# Carbon black nanoparticles versus vehicle: mouse bronchoalveolar lavage fluid proteome three days after instillation

Mice received a single high intratracheal dose of carbon black nanoparticles or vehicle alone, and bronchoalveolar lavage fluid was sampled three days later. Carbon black is a standard positive control for particle-induced lung inflammation, which typically peaks within the first days after exposure.

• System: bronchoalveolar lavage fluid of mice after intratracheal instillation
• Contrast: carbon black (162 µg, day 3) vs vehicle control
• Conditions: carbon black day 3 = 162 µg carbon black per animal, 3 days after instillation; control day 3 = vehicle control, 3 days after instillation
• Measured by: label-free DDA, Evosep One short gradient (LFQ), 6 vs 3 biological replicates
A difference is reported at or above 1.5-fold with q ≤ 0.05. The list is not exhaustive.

Of 277 proteins tested, 8 were higher and 1 lower in “carbon black day 3” than in “control day 3”.

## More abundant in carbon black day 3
• Hist1h2ap/Hist1h2ao/Hist1h2an/…, Histone H2A type 1-P  17-fold, 6/6 agree
• H4c1, Histone H4  12-fold, 6/6 agree
• Itih4, Inter alpha-trypsin inhibitor, heavy chain 4  6.7-fold, 6/6 agree
• Retnla, Resistin-like alpha  4.4-fold, 6/6 agree
• Myh9, Myosin-9  3.6-fold, 6/6 agree
• Lcn2, Neutrophil gelatinase-associated lipocalin  2.7-fold, 6/6 agree
• Gpi, Glucose-6-phosphate isomerase  2.6-fold, 6/6 agree
• Pigr, Polymeric immunoglobulin receptor  2-fold, 6/6 agree

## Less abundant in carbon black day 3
• Bpifa1, BPI fold-containing family A member 1  3.8-fold, 6/6 agree

Histones H2A and H4 remain raised, as do lipocalin-2 and resistin-like alpha. This suggests ongoing neutrophil activity and a macrophage or epithelial response. BPI fold-containing protein A1, an airway epithelial secretory protein, is lower.